Title: Large ribosomal subunit protein uL11x (RPL12C) in Arabidopsis thaliana

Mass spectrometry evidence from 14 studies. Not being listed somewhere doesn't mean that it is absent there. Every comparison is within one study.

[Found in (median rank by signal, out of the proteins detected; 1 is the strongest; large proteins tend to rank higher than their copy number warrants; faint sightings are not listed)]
• shoot: rank 230 of 4400 (3 studies, 27 to 1600)
• seedling: rank 540 of 4900 (6 studies, 29 to 2200)
• root: rank 1600 of 6200 (2 studies, 130 to 3100)
• seed: rank 2200 of 7800 (1 study)
• whole plant: rank 2900 of 7700 (2 studies, 2900 to 3000)

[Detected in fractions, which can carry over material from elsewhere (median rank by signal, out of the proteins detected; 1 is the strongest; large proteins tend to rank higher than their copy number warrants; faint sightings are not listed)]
• seed, monosomes: rank 77 of 6300 (1 study)
• seed, polysomes: rank 690 of 6400 (1 study)
• leaf, cell wall: rank 590 of 2300 (1 study)

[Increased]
• imbibed (48 h) vs freshly harvested seeds, polysomal fraction [seeds of Arabidopsis thaliana accession Col-0]: 21× (n=3)

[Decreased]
• Cvi-0 vs Col-0, imbibed seeds, monosomal fraction [seeds of Arabidopsis thaliana accession Cvi-0 vs seeds of Arabidopsis thaliana accession Col-0]: 6.7× (n=3)
• 150 mM NaCl for 2 days vs untreated, in Col-0 [seedlings of Arabidopsis thaliana Col-0]: 1.9× (n=3)
• 150 mM NaCl for 2 days vs untreated, in bes1-D [seedlings of Arabidopsis thaliana bes1-D mutant]: 2.8× (n=3)